== Mus musculus Slc39a7 – Zinc transporter SLC39A7 [Q31125] ==

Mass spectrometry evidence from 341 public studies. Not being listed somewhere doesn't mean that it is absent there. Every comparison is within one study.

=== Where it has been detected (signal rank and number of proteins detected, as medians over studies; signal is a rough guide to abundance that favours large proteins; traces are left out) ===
- Paneth cells (Mus musculus with Salmonella enterica)	no. 240 of 4600 (1 study)
- Paneth cells	no. 260 of 4600 (1 study)
- E0771 cells	no. 320 of 6000 (1 study)
- cultured hippocampal neurons	no. 610 of 4400 (1 study)
- lacrimal gland	no. 470 of 1500 (1 study)
- pancreatic islets	no. 950 of 5700 (6 studies, 740 to 2500)
- pancreas	no. 1100 of 7400 (2 studies, 580 to 1600)
- submandibular gland	no. 800 of 3900 (1 study)
- cardiac endothelial cells	no. 670 of 2100 (1 study)
- hematopoietic progenitor cells	no. 1200 of 6600 (1 study)
- granulosa cells	no. 880 of 3200 (1 study)
- prostate	no. 900 of 3100 (2 studies, 880 to 910)
- sublingual gland	no. 1000 of 3900 (1 study)
- spinal cord neural stem cells	no. 1200 of 5400 (1 study)
- liver-recruited macrophages	no. 1200 of 4600 (1 study)
- primary neurons	no. 1700 of 9200 (1 study)
- lymph node fibroblastic reticular cells	no. 930 of 2800 (1 study)
- KP-1 cells	no. 1100 of 3600 (1 study)
- quadriceps muscle	no. 1200 of 4200 (2 studies, 490 to 1800)
- gastric epithelial cells	no. 1200 of 4400 (1 study)
- splenic red pulp macrophages	no. 1500 of 6400 (1 study)
- cancer-associated fibroblasts	no. 1400 of 5500 (1 study)
- superior mesenteric artery	no. 950 of 2400 (1 study)
- GT1-7 cells	no. 1200 of 3700 (1 study)
- bone marrow inflammatory monocytes	no. 1600 of 6700 (1 study)
- intestinal epithelial cells	no. 1700 of 7300 (1 study)
- brain endothelial cells	no. 1300 of 4300 (3 studies, 1000 to 3600)
- Y1 cells	no. 1200 of 3400 (1 study)
- abscess interface (Mus musculus with Staphylococcus aureus)	no. 1000 of 2200 (1 study)
- primary myoblasts	no. 1400 of 4100 (1 study)
- KPK cells	no. 1300 of 3700 (1 study)
- spinal cord macrophages	no. 2000 of 8400 (1 study)
- sperm	no. 1400 of 3800 (2 studies, 1300 to 1400)
- peritoneal macrophages	no. 1900 of 6800 (1 study)
- colon epithelium (Mus musculus with Citrobacter rodentium)	no. 1800 of 6300 (1 study)
- bone marrow-derived dendritic cells	no. 1300 of 2900 (2 studies, 1200 to 1400)
- Neuro-2a cells	no. 2000 of 6900 (3 studies, 1500 to 2000)
- colon epithelial cells	no. 1800 of 5800 (4 studies, 810 to 3100)
- LM3 cells	no. 1800 of 5800 (1 study)
- EpH4 cells	no. 1000 of 1800 (1 study)
- small cell lung cancer cells	no. 1900 of 5700 (1 study)
- pulmonary artery smooth muscle cells	no. 1200 of 2200 (1 study)
- podocytes	no. 2200 of 7400 (1 study)
- cortical neurons	no. 2000 of 6000 (3 studies, 1900 to 3100)
- circle of Willis	no. 1600 of 4000 (1 study)
- fibroblasts	no. 2300 of 7900 (1 study)
- forebrain	no. 2200 of 7600 (1 study)
- cultured microglia	no. 2100 of 7000 (1 study)
- induced regulatory T cells	no. 1600 of 3800 (1 study)
- skin fibroblasts	no. 1900 of 5400 (1 study)
- RIL-175 cells	no. 1100 of 1900 (1 study)
- microglia	no. 2200 of 7000 (5 studies, 1700 to 4100)
- heart left ventricle	no. 1900 of 5000 (3 studies, 1900 to 2500)
- thoracic aorta	no. 2400 of 7900 (1 study)
- hepatocytes	no. 2300 of 7100 (2 studies, 1500 to 3100)
- lens	no. 1500 of 3200 (1 study)
- colon absorptive progenitor cells	no. 1200 of 1600 (1 study)
- striatum	no. 2600 of 8300 (2 studies, 2400 to 2900)
- lung tumor-derived cells	no. 1200 of 1800 (1 study)
- lymph node T cells	no. 2400 of 7000 (1 study)
- bone marrow-derived dendritic cells (Mus musculus with Murine coronavirus)	no. 1500 of 2600 (1 study)
- calvarial osteoblasts	no. 2000 of 4800 (1 study)
- small intestine epithelium	no. 2100 of 4900 (1 study)
- embryonic fibroblasts	no. 2400 of 6400 (14 studies, middle half 1200 to 2900)
- spinal cord stem cell cultures	no. 2100 of 4900 (1 study)
- bone marrow-derived macrophages (Mus musculus with Mycobacterium avium)	no. 1400 of 2100 (1 study)
- cortical thymic epithelial cells	no. 1600 of 2900 (1 study)
- intestinal organoids	no. 2100 of 4600 (1 study)
- Pfa1 embryonic fibroblasts	no. 1600 of 2800 (1 study)
- MPC3 cells	no. 1500 of 2500 (1 study)
- NIH-3T3 cells	no. 2100 of 4900 (7 studies, 700 to 3500)
- osteoclasts	no. 1800 of 3400 (1 study)
- blood basophils	no. 1900 of 3700 (1 study)
- brainstem	no. 1800 of 3300 (1 study)
- BV-2 cells	no. 2500 of 6200 (3 studies, 1100 to 2700)
- reprogrammed hepatocytes	no. 2000 of 3800 (1 study)
- synovial fluid cells	no. 1800 of 3100 (1 study)
- spleen	no. 2800 of 7500 (5 studies, 2100 to 6200)
- cerebellum	no. 2600 of 6200 (4 studies, 1900 to 2900)
- Hepa 1-6 cells	no. 2600 of 6100 (2 studies, 1900 to 3300)
- epididymal white adipose tissue	no. 2400 of 5500 (4 studies, 1800 to 3800)
- bone marrow neutrophils	no. 1900 of 3400 (1 study)
- dorsal root ganglion	no. 2900 of 7900 (3 studies, 2800 to 3100)
- Pfa1 cells	no. 2100 of 4100 (1 study)
- retina	no. 2300 of 4600 (6 studies, 900 to 3400)
- RAW264.7 cells (Mus musculus with Streptococcus suis)	no. 1800 of 2800 (1 study)
- B16 cells	no. 2500 of 5600 (1 study)
- neural retina	no. 2500 of 5300 (1 study)
- subcutaneous white adipose tissue	no. 2800 of 6900 (2 studies, 2100 to 3500)
- kidney glomerulus	no. 3200 of 8800 (1 study)
- neural stem cells	no. 2200 of 4000 (3 studies, 2000 to 4600)
- spinal cord	no. 2500 of 5300 (2 studies, 1900 to 3100)
- liver	no. 2500 of 5200 (48 studies, middle half 1800 to 3300)
- liver endothelial cells	no. 2200 of 4100 (1 study)
- heart	no. 2200 of 4100 (9 studies, middle half 2100 to 2700)
- colon	no. 2200 of 3900 (5 studies, 1500 to 4600)
- aorta	no. 2400 of 4800 (1 study)
- C2C12 myotubes	no. 2600 of 5300 (2 studies, 2400 to 2800)
- cortical cultures (Mus musculus with Human alphaherpesvirus 1)	no. 2300 of 4100 (1 study)
- B cells	no. 2800 of 6000 (1 study)
- ovary	no. 2800 of 5900 (1 study)
- bone marrow monocytes	no. 2300 of 4100 (1 study)
- kidney	no. 3000 of 6700 (11 studies, middle half 2200 to 4600)
- glomerulus	no. 2800 of 6100 (3 studies, 2700 to 4400)
- lineage-negative bone marrow cells	no. 2300 of 4000 (1 study)
- colon (Mus musculus with Citrobacter rodentium)	no. 2500 of 4700 (1 study)
- immortalized bone marrow-derived macrophages	no. 2600 of 5100 (1 study)
- pancreatic cancer cells	no. 3100 of 7100 (1 study)
- gonadal white adipocytes	no. 3200 of 7600 (1 study)
- stomach	no. 3300 of 8000 (2 studies, 2500 to 4200)
- LLC cells	no. 2800 of 5500 (1 study)
- hippocampus	no. 2600 of 4900 (6 studies, 2400 to 4200)
- embryo head	no. 3200 of 7400 (1 study)
- kidney tubules	no. 3000 of 6100 (2 studies, 2800 to 3100)
- intestine	no. 3000 of 6200 (2 studies, 2600 to 3400)
- diaphragm	no. 3000 of 6100 (1 study)
- liver sinusoidal endothelial cells	no. 3100 of 6500 (1 study)
- marginal zone B cells	no. 2700 of 4900 (1 study)
- splenic marginal zone B cells	no. 2700 of 4900 (1 study)
- sciatic nerve	no. 3300 of 7100 (2 studies, 2700 to 3900)
- alveolar type 2 cells	no. 2400 of 3700 (1 study)
- hypothalamus	no. 3200 of 6600 (2 studies, 1700 to 4700)
- leukemia stem cells	no. 3100 of 6100 (2 studies, 1800 to 4400)
- lung fibroblasts	no. 3300 of 7100 (1 study)
- RAW264.7 cells	no. 2800 of 5100 (2 studies, 2100 to 3600)
- proximal colon	no. 3100 of 5900 (1 study)
- NSC-34 cells	no. 3300 of 6300 (1 study)
- cardiomyocytes	no. 3100 of 5500 (1 study)
- CD8+ T cells	no. 3400 of 6800 (6 studies, 2100 to 4800)
- nucleus pulposus	no. 2700 of 4300 (1 study)
- γδT17 cells	no. 3200 of 6100 (1 study)
- lung	no. 3400 of 6600 (9 studies, middle half 2000 to 4500)
- thalamus	no. 3900 of 8800 (1 study)
- bone marrow-derived macrophages	no. 3300 of 6400 (4 studies, 1300 to 4500)
- embryonic stem cells	no. 3000 of 5000 (7 studies, 1500 to 5100)
- testis	no. 3400 of 6600 (4 studies, 2800 to 6800)
- gastruloids	no. 3200 of 5500 (1 study)
- hippocampal neurons	no. 3900 of 8000 (1 study)
- late 1-cell embryo	no. 3200 of 5200 (2 studies, 3000 to 3400)
- cortical neurons (Mus musculus with West Nile virus)	no. 3000 of 4800 (1 study)
- cortical cultures	no. 2800 of 4200 (1 study)
- prefrontal cortex	no. 3100 of 5100 (3 studies, 2400 to 4400)
- alveolar macrophages	no. 2800 of 4000 (1 study)
- posterior presomitic mesoderm	no. 3800 of 7400 (1 study)
- mini-oocytes	no. 3500 of 6000 (1 study)
- AML12 cells	no. 3400 of 5800 (2 studies, 2500 to 4300)
- CD4+ T cells	no. 3800 of 7200 (4 studies, 860 to 4600)
- C2C12 cells	no. 3500 of 6100 (2 studies, 2100 to 4900)
- cerebral cortex	no. 3000 of 4300 (3 studies, 1100 to 4000)
- skin	no. 3400 of 5500 (2 studies, 1800 to 5000)
- MH22a cells	no. 3700 of 6300 (1 study)
- late 2-cell embryo	no. 3300 of 5200 (2 studies, 3200 to 3400)
- retinal progenitor cells	no. 3200 of 4700 (1 study)
- ileum	no. 3600 of 6100 (1 study)
- head	no. 3600 of 5800 (1 study)
- cortical astrocytes	no. 3800 of 6500 (1 study)
- spermatogonia	no. 3200 of 4600 (1 study)
- pericytes	no. 3400 of 5000 (1 study)
- activated splenocytes	no. 3400 of 5000 (1 study)
- brown adipose tissue	no. 3400 of 5000 (2 studies, 3100 to 3700)
- immortalized macrophages	no. 3400 of 4900 (1 study)
- brain	no. 4000 of 6700 (15 studies, middle half 3000 to 4400)
- Ba/F3 cells	no. 3700 of 5700 (1 study)
- cytotoxic T cells	no. 4000 of 6700 (4 studies, 3700 to 4400)
- pancreatic cancer organoids	no. 3500 of 5100 (1 study)
- glomeruli	no. 4900 of 9700 (1 study)
- distal colon	no. 3800 of 6000 (1 study)
- embryo	no. 3800 of 5700 (1 study)
- T cells	no. 4000 of 6100 (1 study)
- right atrium	no. 3800 of 5500 (1 study)
- left atrium	no. 3800 of 5500 (1 study)
- anterior presomitic mesoderm	no. 4500 of 7500 (1 study)
- MutuDC cells	no. 4200 of 6400 (1 study)
- somites	no. 4800 of 7500 (1 study)

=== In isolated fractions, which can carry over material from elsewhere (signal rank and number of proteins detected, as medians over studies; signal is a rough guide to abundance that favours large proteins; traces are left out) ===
- MC3T3-E1 cells, matrix vesicles	no. 320 of 1600 (1 study)
- GT1-7 cells, light organelle pellet	no. 520 of 3500 (1 study)
- bone marrow, membranes	no. 1400 of 8500 (1 study)
- cerebral cortex, synaptosomes	no. 1200 of 4800 (1 study)
- brain microvessels, microvascular fragments	no. 1800 of 9100 (1 study)
- hippocampus, synaptosomes	no. 1300 of 4800 (1 study)
- striatum, synaptosomes	no. 2100 of 7800 (1 study)

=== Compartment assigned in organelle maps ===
- endoplasmic reticulum and golgi apparatus	E14TG2a cells
- endoplasmic reticulum	cortical neurons

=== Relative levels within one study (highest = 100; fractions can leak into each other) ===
- dorsal root ganglion 100, paw skin 90, dorsal spinal cord 58, sciatic nerve 43
- fractions of neural stem cells: nucleus 100, whole 90, cytosol 19

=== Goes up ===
- CD3/CD28 activation for 24 h vs non-stimulated, empty vector — primary CD4+ T cells from mice transduced with an empty vector — 1.7-fold (n=4)
- CD3/CD28 activation for 48 h vs non-stimulated, empty vector — primary CD4+ T cells from mice transduced with an empty vector — 1.9-fold (n=4)
- AGN192403 vs vehicle — anti-CD3-activated CD8 T cells from spleens of OT-I/Cas9 mice, expanded in culture — 1.7-fold (n=3)
- CYLD-deficient vs wild-type, day 3 of reprogramming — mouse embryonic fibroblasts and early iPSC colonies during reprogramming with Yamanaka factors — 2.1-fold (n=3)
- Yamanaka factor induction (i4F-NES) vs control — cortex of E15.5 mouse embryos — 2.6-fold (n=4)
- serum/LIF steady state vs 2iL ground state — mouse E14Tg2a embryonic stem cells — quantified only in SL steady state (n=3)
- epiblast-like stem cells (72 h) vs 2iL ground state — mouse E14Tg2a embryonic stem cells — quantified only in EpiLSC (n=3)
- 2iL to serum/LIF for 1 day vs 2iL — mouse E14Tg2a embryonic stem cells — quantified only in SL day 1 (n=3)
- 2iL to serum/LIF for 3 days vs 2iL — mouse E14Tg2a embryonic stem cells — quantified only in SL day 3 (n=3)
- muscle-specific Taz knockout vs wild type, both on high-fat diet with fish oil — gastrocnemius muscle of adult male mice — 1.6-fold (n=4)
- 72 h vs 0 h — mouse embryonic stem cell-derived gastruloids — 1.6-fold (n=3)
- heterozygous Chchd10 mutant knock-in vs wild type — heart tissue of mice — 1.4-fold (n=4)
- AAV wild-type Rbm20 vs PBS, in wild-type mice — hearts of mice — 1.4-fold (n=4)
- Rbm20-R636Q homozygous (DCM) vs wild type, both given PBS — hearts of mice — 1.4-fold (n=4)
- Foxn1 overexpression vs GFP control, both in hypoxia — cultured mouse keratinocytes co-cultured with dermal fibroblasts — 1.5-fold
- SEKI melanoma xenograft cachexia vs tumour-free controls, females — liver of BALB/c nude mice — 1.4-fold (n=2)
- advanced NASH (fibrotic) vs normal — liver of mice — 1.6-fold (n=8)
- high-fat diet with ethanol in drinking water vs untreated — peptidisc membrane protein library from liver of mice — 3.3-fold (n=3)
- hepatocyte-specific Atg7 knockout vs control — cytoplasmic fraction of livers from 3-month-old C57BL/6 mice — 2-fold
- hepatocyte Atg7 knockout with p62 S351A vs control — cytoplasmic fraction of livers from 3-month-old C57BL/6 mice — 1.9-fold
- cycloheximide vs control — mouse NIH/3T3 fibroblasts — 2.3-fold (n=4)
- beta-cell Atg7 knockout vs littermate control — islets of Langerhans from young adult mice — 1.7-fold (n=3)
- siRNA knockdown vs negative control siRNA — cultured NG2-positive pericytes from mouse skin — 1.8-fold (n=3)
- Pkp2 conditional knockout vs control — right ventricle of mice — 2.4-fold (n=5)
- imiquimod with vehicle gel vs vehicle gel only — back skin of adult mice — 1.6-fold (n=6)
- high-fat diet in low responders vs control diet — subcutaneous white adipose tissue of adult male C57BL/6 mice — 1.7-fold (n=5)
- NHWD870 (4 mg/kg, 3 weeks) vs untreated — testis of six-week-old male C57 mice — 1.4-fold (n=3)

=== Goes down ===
- LPS + IL-4 stimulation vs naive — primary B cells from mouse lymph nodes, activated in culture — 1.5-fold (n=3)
- activated vs naive — primary B cells from mouse lymph nodes — 2.9-fold (n=3)
- anti-CD40 (40 h) vs naive — B cells purified from lymph nodes of adult C57BL/6 mice — 2.9-fold (n=3)
- anti-IgM (40 h) vs naive — B cells purified from lymph nodes of adult C57BL/6 mice — 2.5-fold (n=3)
- anti-IgM + IL-4 (40 h) vs naive — B cells purified from lymph nodes of adult C57BL/6 mice — 1.5-fold (n=3)
- Emc3 knockout vs floxed control — brown adipose tissue of mice — 1.6-fold (n=3)
- interferon gamma vs untreated — cultured Kras-driven mouse cancer cells (PMXS vector control line) — 2-fold (n=3)
- day 3 vs day 0 of reprogramming, wild-type — mouse embryonic fibroblasts and early iPSC colonies during reprogramming with Yamanaka factors — 2.7-fold (n=3)
- day 3 vs day 0 of reprogramming, CYLD-deficient — mouse embryonic fibroblasts and early iPSC colonies during reprogramming with Yamanaka factors — 1.6-fold (n=3)
- 24 h 2D culture of primary hepatocytes vs whole liver — primary hepatocytes isolated from liver of adult male C57BL/6NTac mice and 2D-cultured vs liver of adult male C57BL/6NTac mice — 1.6-fold (n=8)
- treated vs untreated — proximal colon of mice — 2.9-fold (n=8)
- IFN-γ activation vs resting — phagosomes isolated from RAW264.7 mouse macrophages — 2-fold (n=3)
- zileuton vs vehicle gel, both with imiquimod — back skin of adult mice — 1.8-fold (n=6)
- smooth muscle-specific LRP1 knockout vs wild type — superior mesenteric artery of 14-week-old mice — 1.9-fold (n=4)

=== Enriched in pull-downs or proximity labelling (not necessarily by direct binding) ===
- BirA*-LSD1 pull-down vs BirA*-NLS, before retinoic acid — streptavidin pull-downs from mouse embryonic stem cells stably expressing BirA* fusion proteins — 8.6-fold (n=4)
- BirA*-LSD1 pull-down vs BirA*-NLS, retinoic acid for 24 h — streptavidin pull-downs from mouse embryonic stem cells stably expressing BirA* fusion proteins — 6-fold (n=4)
- BirA*-LSD1 pull-down vs BirA*-NLS, retinoic acid for 66 h — streptavidin pull-downs from mouse embryonic stem cells stably expressing BirA* fusion proteins — 5.1-fold (n=4)
- HRP-coated E. coli phagosome labeling vs unlabeled E. coli control — phagosome lumen proximity-labeling pull-downs from immortalized mouse bone marrow-derived macrophages — quantified only in HRP E. coli (n=3)
- BMAL1 pull-down vs IgG, nucleolar fraction at ZT8 — pull-downs from nucleolar fractions of livers of wild-type mice vs pull-downs from pooled nucleoplasmic and nucleolar fractions of livers of wild-type mice — 3.8-fold (n=4)
- BMAL1 pull-down vs IgG, nucleoplasmic fraction at ZT20 — pull-downs from nucleoplasmic fractions of livers of wild-type mice vs pull-downs from pooled nucleoplasmic and nucleolar fractions of livers of wild-type mice — 2.6-fold (n=4)
- BMAL1 pull-down vs IgG, nucleolar fraction at ZT20 — pull-downs from nucleolar fractions of livers of wild-type mice vs pull-downs from pooled nucleoplasmic and nucleolar fractions of livers of wild-type mice — 5.1-fold (n=4)

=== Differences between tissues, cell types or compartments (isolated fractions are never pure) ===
- brain capillary fraction vs whole brain lysate — Mus musculus — 2-fold higher (n=4)
- dorsal spinal cord vs dorsal root ganglia — Mus musculus — 1.7-fold lower (n=6)
- kidney vs liver, ZT4 — Mus musculus nuclear extract — 2.5-fold lower (n=3)
- kidney vs liver, ZT7 — Mus musculus nuclear extract — 3-fold lower (n=3)
- liver vs brain — Mus musculus — 1.7-fold higher (n=2)
- liver vs brain — Mus musculus — 1.5-fold higher (n=2)
- lung vs liver — Mus musculus membranes — 2.2-fold higher (n=3)
- nucleus vs cytosol — mouse neural stem cells — 4.9-fold higher (n=4)
- pDC vs cDC2 — Mus musculus — 3.7-fold higher (n=4)